PC O-18:1_20:4

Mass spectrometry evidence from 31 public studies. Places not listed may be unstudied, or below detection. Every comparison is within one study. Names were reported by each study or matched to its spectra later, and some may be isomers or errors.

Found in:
blood plasma (Homo sapiens)  3 studies
liver (Mus musculus)  3 studies
left ventricle (Homo sapiens)  2 studies
MIA PaCa-2 cells (Homo sapiens)  2 studies
PANC-1 cells (Homo sapiens)  2 studies
right ventricle (Ovis aries)  2 studies
blood plasma (Rattus norvegicus)  2 studies
1771 cells (Canis lupus familiaris)  1 study
17CM98 cells (Canis lupus familiaris)  1 study
Abram cells (Canis lupus familiaris)  1 study
Angus cells (Canis lupus familiaris)  1 study
Bliley cells (Canis lupus familiaris)  1 study
C2 cells (Canis lupus familiaris)  1 study
CML10C2 cells (Canis lupus familiaris)  1 study
CML6M cells (Canis lupus familiaris)  1 study
CMT12 cells (Canis lupus familiaris)  1 study
CMT27 cells (Canis lupus familiaris)  1 study
CTAC cells (Canis lupus familiaris)  1 study
Cindy-HSA cells (Canis lupus familiaris)  1 study
D17 cells (Canis lupus familiaris)  1 study
DH82 cells (Canis lupus familiaris)  1 study
Den-HSA cells (Canis lupus familiaris)  1 study
Gracie cells (Canis lupus familiaris)  1 study
HMPOS cells (Canis lupus familiaris)  1 study
Jones cells (Canis lupus familiaris)  1 study
Kinsey cells (Canis lupus familiaris)  1 study
McKinley cells (Canis lupus familiaris)  1 study
Moresco cells (Canis lupus familiaris)  1 study
Nike cells (Canis lupus familiaris)  1 study
OS24 cells (Canis lupus familiaris)  1 study
OSA8 cells (Canis lupus familiaris)  1 study
PARKS cells (Canis lupus familiaris)  1 study
SB cells (Canis lupus familiaris)  1 study
STSA-1 cells (Canis lupus familiaris)  1 study
Tyler1 cells (Canis lupus familiaris)  1 study
Tyler2 cells (Canis lupus familiaris)  1 study
Yamane cells (Canis lupus familiaris)  1 study
tongue (Homo sapiens)  1 study
subcutaneous adipose tissue (Homo sapiens)  1 study
visceral adipose tissue (Homo sapiens)  1 study
A375 cells (Homo sapiens)  1 study
A549 cells (Homo sapiens)  1 study
A549 cells (Homo sapiens with Rickettsia parkeri)  1 study
HCT116 spheroids (Homo sapiens)  1 study
HT-29 spheroids (Homo sapiens)  1 study
RCC4 cells (Homo sapiens)  1 study
dorsolateral prefrontal cortex (Homo sapiens)  1 study
adrenal gland (Mus musculus)  1 study
ear skin (Mus musculus)  1 study
kidney (Mus musculus)  1 study
small intestine (Mus musculus)  1 study
testis (Mus musculus)  1 study
white adipose tissue (Mus musculus)  1 study
retina (Mus musculus)  1 study
embryonic fibroblasts (Mus musculus)  1 study
blood serum (Mus musculus)  1 study
heart (Mus musculus)  1 study
liver tumor (Mus musculus)  1 study
CD8+ T cells (Mus musculus)  1 study
bone marrow-derived macrophages (Mus musculus)  1 study
brain (Mus musculus)  1 study
cultured cells (Mycoplasma mycoides)  1 study
kidney (Rattus norvegicus)  1 study
lung (Rattus norvegicus)  1 study
white adipose tissue (Rattus norvegicus)  1 study
optic chiasm (Xenopus laevis)  1 study
optic tectum (Xenopus laevis)  1 study

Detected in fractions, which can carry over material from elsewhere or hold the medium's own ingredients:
heart, mitochondria (Mus musculus)  1 study

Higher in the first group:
ranolazine vs no ranolazine, in vemurafenib-resistant cells — human A375 melanoma cells — 4.6× (n=4)
cerulenin (IC50, 48 h) vs control — human HCT 116 colorectal cancer spheroids — 4.1× (n=5)

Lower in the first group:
vemurafenib-resistant vs parental — human A375 melanoma cells — 1.9× (n=4)
LPS plus IFNγ vs untreated — bone marrow-derived macrophages from mice — 4.2× (n=4)
phosphoethanolamine (1 day) vs control medium — activated OT-I CD8+ T cells from mice expanded in culture — 6.3× (n=5)
phosphoethanolamine (3 days) vs control medium — activated OT-I CD8+ T cells from mice expanded in culture — 8.7× (n=5)
phosphoethanolamine (5 days) vs control medium — activated OT-I CD8+ T cells from mice expanded in culture — 12× (n=5)
Fads2 knockout vs wild type — ear skin of 8-10 week old male C57BL/6J mice — 2.1× (n=3)
Fads2 knockout vs wild type — kidney of 8-10 week old male C57BL/6J mice — 4.4× (n=3)
Fads2 knockout vs wild type — liver of 8-10 week old male C57BL/6J mice — 2.8× (n=3)